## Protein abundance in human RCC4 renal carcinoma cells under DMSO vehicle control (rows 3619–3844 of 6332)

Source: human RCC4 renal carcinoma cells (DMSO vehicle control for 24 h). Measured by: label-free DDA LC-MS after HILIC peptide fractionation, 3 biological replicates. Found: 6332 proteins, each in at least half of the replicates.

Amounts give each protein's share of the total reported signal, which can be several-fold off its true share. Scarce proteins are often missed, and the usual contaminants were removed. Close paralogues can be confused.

3619. CLIP-associating protein 2 (CLASP2) | 25 ppm
3620. Histone-lysine N-methyltransferase 2A (KMT2A) | 25 ppm
3621. Soluble calcium-activated nucleotidase 1 (CANT1) | 25 ppm
3622. Interleukin-32 (IL32) | 25 ppm, seen in 2 of 3
3623. Regulator of nonsense transcripts 2 (UPF2) | 25 ppm, seen in 2 of 3
3624. Telomeric repeat-binding factor 2-interacting protein 1 (TERF2IP) | 25 ppm
3625. Dynactin subunit 5 (DCTN5) | 25 ppm, seen in 2 of 3
3626. NADH-ubiquinone oxidoreductase chain 5 (MT-ND5) | 25 ppm, seen in 2 of 3
3627. rRNA methyltransferase 1, mitochondrial (MRM1) | 25 ppm, seen in 2 of 3
3628. Nuclear cap-binding protein subunit 2 (NCBP2) | 25 ppm, seen in 2 of 3
3629. Rho GTPase-activating protein 35 (ARHGAP35) | 25 ppm
3630. Guanine nucleotide-binding protein G(I)/G(S)/G(O) subunit gamma-5 (GNG5) | 25 ppm, seen in 2 of 3
3631. Putative peptidyl-tRNA hydrolase PTRHD1 (PTRHD1) | 25 ppm, seen in 2 of 3
3632. NADH dehydrogenase [ubiquinone] 1 beta subcomplex subunit 5, mitochondrial (NDUFB5) | 25 ppm
3633. Microtubule cross-linking factor 1 (MTCL1) | 25 ppm
3634. Serine/threonine-protein kinase N1 (PKN1) | 25 ppm
3635. Probable aminopeptidase NPEPL1 (NPEPL1) | 25 ppm
3636. Tuftelin (TUFT1) | 25 ppm
3637. ATP-binding cassette sub-family F member 3 (ABCF3) | 25 ppm, seen in 2 of 3
3638. Cyclin-dependent kinase 11B (CDK11B/CDK11A) | 25 ppm
3639. Migration and invasion enhancer 1 (MIEN1) | 25 ppm, seen in 2 of 3
3640. Protein Wiz (WIZ) | 25 ppm
3641. E3 ubiquitin-protein ligase RNF216 (RNF216) | 25 ppm, seen in 2 of 3
3642. Ubiquitin-like protein 7 (UBL7) | 25 ppm, seen in 2 of 3
3643. Zinc finger FYVE domain-containing protein 1 (ZFYVE1) | 25 ppm, seen in 2 of 3
3644. Zinc finger protein with KRAB and SCAN domains 1 (ZKSCAN1) | 25 ppm
3645. TNFAIP3-interacting protein 1 (TNIP1) | 25 ppm
3646. Nucleoporin Nup37 (NUP37) | 25 ppm
3647. ER membrane protein complex subunit 4 (EMC4) | 25 ppm
3648. A-kinase anchor protein 17A (AKAP17A) | 24 ppm, seen in 2 of 3
3649. N-acetylglucosamine-1-phosphotransferase subunits alpha/beta (GNPTAB) | 24 ppm
3650. E3 ubiquitin-protein ligase TTC3 (TTC3) | 24 ppm, seen in 2 of 3
3651. Sp110 nuclear body protein (SP110) | 24 ppm
3652. Polypeptide N-acetylgalactosaminyltransferase 1 (GALNT1) | 24 ppm
3653. Brefeldin A-inhibited guanine nucleotide-exchange protein 2 (ARFGEF2) | 24 ppm
3654. Transmembrane protein 87B (TMEM87B) | 24 ppm, seen in 2 of 3
3655. Nucleotidyltransferase MB21D2 (MB21D2) | 24 ppm, seen in 2 of 3
3656. Partitioning defective 6 homolog beta (PARD6B) | 24 ppm
3657. M-phase phosphoprotein 8 (MPHOSPH8) | 24 ppm
3658. Iron-sulfur clusters transporter ABCB7, mitochondrial (ABCB7) | 24 ppm, seen in 2 of 3
3659. Guanine nucleotide-exchange factor SEC12 (PREB) | 24 ppm
3660. Peroxisomal acyl-coenzyme A oxidase 1 (ACOX1) | 24 ppm, seen in 2 of 3
3661. Methylcrotonoyl-CoA carboxylase subunit alpha, mitochondrial (MCCC1) | 24 ppm
3662. SLAIN motif-containing protein 2 (SLAIN2) | 24 ppm
3663. ATP-dependent DNA/RNA helicase DHX36 (DHX36) | 24 ppm
3664. Protein FAM76B (FAM76B) | 24 ppm
3665. Nucleoporin SEH1 (SEH1L) | 24 ppm
3666. Filamin A-interacting protein 1-like (FILIP1L) | 24 ppm
3667. Formin-like protein 3 (FMNL3) | 24 ppm
3668. Insulin receptor substrate 1 (IRS1) | 24 ppm, seen in 2 of 3
3669. Exosome complex component CSL4 (EXOSC1) | 24 ppm
3670. ATP-dependent RNA helicase DDX19B (DDX19B) | 24 ppm, seen in 2 of 3
3671. Paralemmin-1 (PALM) | 24 ppm
3672. Vacuolar protein sorting-associated protein 8 homolog (VPS8) | 24 ppm
3673. Zinc finger protein 318 (ZNF318) | 24 ppm, seen in 2 of 3
3674. TRAF2 and NCK-interacting protein kinase (TNIK) | 24 ppm
3675. Inactive histone-lysine N-methyltransferase 2E (KMT2E) | 24 ppm, seen in 2 of 3
3676. Cell division cycle protein 16 homolog (CDC16) | 24 ppm
3677. Acyl-CoA dehydrogenase family member 10 (ACAD10) | 24 ppm
3678. Large ribosomal subunit protein uL22m (MRPL22) | 24 ppm
3679. Cyclin-dependent kinases regulatory subunit 2 (CKS2) | 24 ppm
3680. PH and SEC7 domain-containing protein 3 (PSD3) | 24 ppm
3681. Arginine-hydroxylase NDUFAF5, mitochondrial (NDUFAF5) | 24 ppm, seen in 2 of 3
3682. Polycomb protein SUZ12 (SUZ12) | 24 ppm, seen in 2 of 3
3683. Serine/threonine-protein phosphatase 1 regulatory subunit 10 (PPP1R10) | 24 ppm
3684. E3 ubiquitin-protein ligase Itchy homolog (ITCH) | 24 ppm
3685. Large ribosomal subunit protein uL1m (MRPL1) | 24 ppm
3686. Ubiquitin-protein ligase E3A (UBE3A) | 24 ppm
3687. Zinc finger protein 114 (ZNF114) | 24 ppm, seen in 2 of 3
3688. Ragulator complex protein LAMTOR2 (LAMTOR2) | 24 ppm
3689. Neurogenic locus notch homolog protein 2 (NOTCH2) | 24 ppm
3690. F-box only protein 7 (FBXO7) | 24 ppm
3691. Sorting nexin-6 (SNX6) | 24 ppm
3692. Replication protein A 32 kDa subunit (RPA2) | 24 ppm
3693. Nonsense-mediated mRNA decay factor SMG9 (SMG9) | 24 ppm, seen in 2 of 3
3694. Exosome complex component RRP45 (EXOSC9) | 24 ppm
3695. 3-ketoacyl-CoA thiolase, peroxisomal (ACAA1) | 24 ppm, seen in 2 of 3
3696. Threonylcarbamoyladenosine tRNA methylthiotransferase (CDKAL1) | 24 ppm, seen in 2 of 3
3697. Reactive oxygen species modulator 1 (ROMO1) | 24 ppm, seen in 2 of 3
3698. Large ribosomal subunit protein uL18m (MRPL18) | 24 ppm
3699. NAD-dependent protein deacylase sirtuin-5, mitochondrial (SIRT5) | 24 ppm, seen in 2 of 3
3700. Glutamine synthetase (GLUL) | 24 ppm
3701. Dehydrogenase/reductase SDR family member 4 (DHRS4/DHRS4L2) | 24 ppm
3702. N-acetylglucosamine-6-phosphate deacetylase (AMDHD2) | 24 ppm, seen in 2 of 3
3703. Ribosome quality control complex subunit TCF25 (TCF25) | 24 ppm
3704. Dihydroxyacetone phosphate acyltransferase (GNPAT) | 24 ppm, seen in 2 of 3
3705. Small ribosomal subunit protein uS14m (MRPS14) | 24 ppm
3706. E3 ubiquitin-protein ligase AMFR (AMFR) | 24 ppm
3707. ADP-ribose glycohydrolase MACROD1 (MACROD1) | 24 ppm, seen in 2 of 3
3708. Neuropilin-1 (NRP1) | 24 ppm
3709. Coiled-coil domain-containing protein 22 (CCDC22) | 24 ppm
3710. Unhealthy ribosome biogenesis protein 2 homolog (URB2) | 24 ppm
3711. RNA/RNP complex-1-interacting phosphatase (DUSP11) | 24 ppm
3712. GH3 domain-containing protein (GHDC) | 24 ppm, seen in 2 of 3
3713. Arf-GAP with coiled-coil, ANK repeat and PH domain-containing protein 2 (ACAP2) | 23 ppm
3714. Endoplasmic reticulum lectin 1 (ERLEC1) | 23 ppm
3715. Ubiquitin carboxyl-terminal hydrolase 54 (USP54) | 23 ppm
3716. Complex III assembly factor LYRM7 (LYRM7) | 23 ppm, seen in 2 of 3
3717. Calcium/calmodulin-dependent protein kinase type II subunit gamma (CAMK2G) | 23 ppm
3718. RISC-loading complex subunit TARBP2 (TARBP2) | 23 ppm
3719. Amyloid beta precursor protein binding family B member 2 (APBB2) | 23 ppm, seen in 2 of 3
3720. Electrogenic aspartate/glutamate antiporter SLC25A12, mitochondrial (SLC25A12) | 23 ppm
3721. Wings apart-like protein homolog (WAPL) | 23 ppm
3722. ADP-ribosylation factor-like protein 6-interacting protein 4 (ARL6IP4) | 23 ppm, seen in 2 of 3
3723. Chromatin assembly factor 1 subunit B (CHAF1B) | 23 ppm
3724. Solute carrier family 15 member 4 (SLC15A4) | 23 ppm, seen in 2 of 3
3725. tRNA (34-2'-O)-methyltransferase regulator WDR6 (WDR6) | 23 ppm, seen in 2 of 3
3726. DNA dC->dU-editing enzyme APOBEC-3F (APOBEC3F) | 23 ppm, seen in 2 of 3
3727. Pseudouridylate synthase TRUB1 (TRUB1) | 23 ppm
3728. Nicotinamide/nicotinic acid mononucleotide adenylyltransferase 1 (NMNAT1) | 23 ppm, seen in 2 of 3
3729. ATP-dependent RNA helicase DHX30 (DHX30) | 23 ppm
3730. Disintegrin and metalloproteinase domain-containing protein 15 (ADAM15) | 23 ppm, seen in 2 of 3
3731. Protein ARV1 (ARV1) | 23 ppm, seen in 2 of 3
3732. Formin-binding protein 1 (FNBP1) | 23 ppm
3733. Glycoprotein-N-acetylgalactosamine 3-beta-galactosyltransferase 1 (C1GALT1) | 23 ppm, seen in 2 of 3
3734. Oxidized purine nucleoside triphosphate hydrolase (NUDT1) | 23 ppm, seen in 2 of 3
3735. SH2B adapter protein 1 (SH2B1) | 23 ppm
3736. Apoptosis regulator Bcl-2 (BCL2) | 23 ppm, seen in 2 of 3
3737. Dynein axonemal assembly factor 10 (DNAAF10) | 23 ppm
3738. CKLF-like MARVEL transmembrane domain-containing protein 6 (CMTM6) | 23 ppm, seen in 2 of 3
3739. AP-2 complex subunit sigma (AP2S1) | 23 ppm
3740. Autophagy protein 5 (ATG5) | 23 ppm
3741. Zinc finger protein 646 (ZNF646) | 23 ppm, seen in 2 of 3
3742. COMM domain-containing protein 2 (COMMD2) | 23 ppm
3743. Myotubularin-related protein 12 (MTMR12) | 23 ppm, seen in 2 of 3
3744. General transcription and DNA repair factor IIH helicase/translocase subunit XPB (ERCC3) | 23 ppm
3745. Syntaxin-8 (STX8) | 23 ppm
3746. Ganglioside GM2 activator (GM2A) | 23 ppm, seen in 2 of 3
3747. FAD synthase (FLAD1) | 23 ppm, seen in 2 of 3
3748. Ceruloplasmin (CP) | 23 ppm
3749. Protein SAAL1 (SAAL1) | 23 ppm
3750. NADH dehydrogenase [ubiquinone] 1 subunit C2 (NDUFC2/NDUFC2-KCTD14) | 23 ppm, seen in 2 of 3
3751. Quinone oxidoreductase PIG3 (TP53I3) | 23 ppm
3752. Lysophospholipase-like protein 1 (LYPLAL1) | 23 ppm
3753. Coilin (COIL) | 23 ppm, seen in 2 of 3
3754. Tripartite motif-containing protein 59 (TRIM59) | 23 ppm, seen in 2 of 3
3755. Thiamine pyrophosphokinase 1 (TPK1) | 23 ppm, seen in 2 of 3
3756. DNA methyltransferase 1-associated protein 1 (DMAP1) | 23 ppm, seen in 2 of 3
3757. Protein Hikeshi (HIKESHI) | 23 ppm
3758. Katanin p80 WD40 repeat-containing subunit B1 (KATNB1) | 23 ppm, seen in 2 of 3
3759. Phosphorylase b kinase regulatory subunit alpha, liver isoform (PHKA2) | 23 ppm
3760. Peptidyl-tRNA hydrolase (PTRH1) | 23 ppm, seen in 2 of 3
3761. Major prion protein (PRNP) | 23 ppm, seen in 2 of 3
3762. Adrenodoxin, mitochondrial (FDX1) | 23 ppm, seen in 2 of 3
3763. DNA (cytosine-5)-methyltransferase 3B (DNMT3B) | 23 ppm
3764. Mitochondrial Rho GTPase 2 (RHOT2) | 23 ppm
3765. Serine/threonine-protein kinase WNK1 (WNK1) | 23 ppm
3766. Paired amphipathic helix protein Sin3a (SIN3A) | 23 ppm
3767. Solute carrier family 38 member 10 (SLC38A10) | 23 ppm
3768. Membrane-associated guanylate kinase, WW and PDZ domain-containing protein 3 (MAGI3) | 23 ppm, seen in 2 of 3
3769. Aprataxin and PNK-like factor (APLF) | 23 ppm, seen in 2 of 3
3770. AP-3 complex subunit sigma-2 (AP3S2) | 23 ppm, seen in 2 of 3
3771. Protein YIPF5 (YIPF5) | 23 ppm, seen in 2 of 3
3772. Protein Spindly (SPDL1) | 23 ppm
3773. Methionine--tRNA ligase, mitochondrial (MARS2) | 23 ppm
3774. tRNA-dihydrouridine(20) synthase [NAD(P)+]-like (DUS2) | 23 ppm, seen in 2 of 3
3775. Trinucleotide repeat-containing gene 6B protein (TNRC6B) | 23 ppm, seen in 2 of 3
3776. Leucine-rich repeat neuronal protein 4 (LRRN4) | 23 ppm, seen in 2 of 3
3777. Protein NipSnap homolog 3A (NIPSNAP3A) | 23 ppm
3778. Charged multivesicular body protein 6 (CHMP6) | 23 ppm
3779. Claudin-2 (CLDN2) | 23 ppm, seen in 2 of 3
3780. Inactive hydroxysteroid dehydrogenase-like protein 1 (HSDL1) | 23 ppm, seen in 2 of 3
3781. CREB-binding protein (CREBBP) | 23 ppm
3782. Vesicle transport protein USE1 (USE1) | 23 ppm, seen in 2 of 3
3783. Coiled-coil domain-containing protein R3HCC1L (R3HCC1L) | 23 ppm, seen in 2 of 3
3784. Protein PALS1 (PALS1) | 23 ppm
3785. CCR4-NOT transcription complex subunit 10 (CNOT10) | 23 ppm, seen in 2 of 3
3786. Receptor-type tyrosine-protein phosphatase kappa (PTPRK) | 23 ppm
3787. PCI domain-containing protein 2 (PCID2) | 23 ppm
3788. PHD finger protein 21A (PHF21A) | 23 ppm, seen in 2 of 3
3789. Divergent protein kinase domain 2A (DIPK2A) | 23 ppm, seen in 2 of 3
3790. Centrosomal protein of 152 kDa (CEP152) | 23 ppm, seen in 2 of 3
3791. Dihydropyrimidinase-related protein 5 (DPYSL5) | 23 ppm, seen in 2 of 3
3792. Interferon regulatory factor 3 (IRF3) | 23 ppm, seen in 2 of 3
3793. Sperm-associated antigen 7 (SPAG7) | 23 ppm, seen in 2 of 3
3794. Plastin-1 (PLS1) | 23 ppm, seen in 2 of 3
3795. Tetratricopeptide repeat protein 4 (TTC4) | 23 ppm, seen in 2 of 3
3796. Golgi SNAP receptor complex member 1 (GOSR1) | 23 ppm, seen in 2 of 3
3797. Androgen-induced gene 1 protein (AIG1) | 23 ppm, seen in 2 of 3
3798. Phosphorylase b kinase regulatory subunit beta (PHKB) | 23 ppm
3799. Progranulin (GRN) | 23 ppm
3800. Kinesin-like protein KIF3B (KIF3B) | 23 ppm, seen in 2 of 3
3801. Armadillo repeat-containing protein 8 (ARMC8) | 23 ppm
3802. Protein BRICK1 (BRK1) | 23 ppm, seen in 2 of 3
3803. Rho-related BTB domain-containing protein 3 (RHOBTB3) | 23 ppm, seen in 2 of 3
3804. Polycystin-2 (PKD2) | 23 ppm, seen in 2 of 3
3805. RNA polymerase II-associated factor 1 homolog (PAF1) | 23 ppm
3806. Phosphoinositide 3-kinase regulatory subunit 4 (PIK3R4) | 23 ppm
3807. CDP-diacylglycerol--inositol 3-phosphatidyltransferase (CDIPT) | 23 ppm, seen in 2 of 3
3808. Ubiquitin-conjugating enzyme E2 J1 (UBE2J1) | 23 ppm
3809. Transmembrane protein 14C (TMEM14C) | 23 ppm, seen in 2 of 3
3810. Inositol polyphosphate 5-phosphatase OCRL (OCRL) | 22 ppm
3811. Thioredoxin, mitochondrial (TXN2) | 22 ppm, seen in 2 of 3
3812. Cell division cycle protein 20 homolog (CDC20) | 22 ppm, seen in 2 of 3
3813. Cordon-bleu protein-like 1 (COBLL1) | 22 ppm
3814. Outer mitochondrial transmembrane helix translocase (ATAD1) | 22 ppm, seen in 2 of 3
3815. Dystroglycan 1 (DAG1) | 22 ppm
3816. Regulator of microtubule dynamics protein 1 (RMDN1) | 22 ppm
3817. Striatin (STRN) | 22 ppm
3818. Lysosomal cobalamin transport escort protein LMBD1 (LMBRD1) | 22 ppm, seen in 2 of 3
3819. Spliceosome-associated protein CWC27 homolog (CWC27) | 22 ppm
3820. Ubiquitin-associated protein 2 (UBAP2) | 22 ppm
3821. Large ribosomal subunit protein mL65 (MRPS30) | 22 ppm
3822. Ubiquitin-conjugating enzyme E2 B (UBE2B) | 22 ppm, seen in 2 of 3
3823. BUD13 homolog (BUD13) | 22 ppm
3824. Large ribosomal subunit protein uL10m (MRPL10) | 22 ppm, seen in 2 of 3
3825. Acetyl-coenzyme A synthetase, cytoplasmic (ACSS2) | 22 ppm
3826. Tumor necrosis factor receptor type 1-associated DEATH domain protein (TRADD) | 22 ppm
3827. Probable ATP-dependent RNA helicase DHX34 (DHX34) | 22 ppm, seen in 2 of 3
3828. DISP complex protein LRCH3 (LRCH3) | 22 ppm
3829. Small ribosomal subunit protein mS33 (MRPS33) | 22 ppm
3830. Mitogen-activated protein kinase kinase kinase 7 (MAP3K7) | 22 ppm
3831. Proteasome assembly chaperone 2 (PSMG2) | 22 ppm
3832. Chromodomain Y-like protein (CDYL) | 22 ppm, seen in 2 of 3
3833. Testis-expressed protein 264 (TEX264) | 22 ppm, seen in 2 of 3
3834. Bifunctional methylenetetrahydrofolate dehydrogenase/cyclohydrolase, mitochondrial (MTHFD2) | 22 ppm, seen in 2 of 3
3835. Protein TANC1 (TANC1) | 22 ppm
3836. R3H domain-containing protein 1 (R3HDM1) | 22 ppm, seen in 2 of 3
3837. RING finger protein 214 (RNF214) | 22 ppm
3838. Small ribosomal subunit protein bS1m (MRPS28) | 22 ppm
3839. DnaJ homolog subfamily C member 11 (DNAJC11) | 22 ppm
3840. Phospholipid phosphatase 1 (PLPP1) | 22 ppm, seen in 2 of 3
3841. Golgi to ER traffic protein 4 homolog (GET4) | 22 ppm
3842. Steroid receptor RNA activator 1 (SRA1) | 22 ppm, seen in 2 of 3
3843. Large ribosomal subunit protein uL23m (MRPL23) | 22 ppm
3844. 5'(3')-deoxyribonucleotidase, cytosolic type (NT5C) | 22 ppm, seen in 2 of 3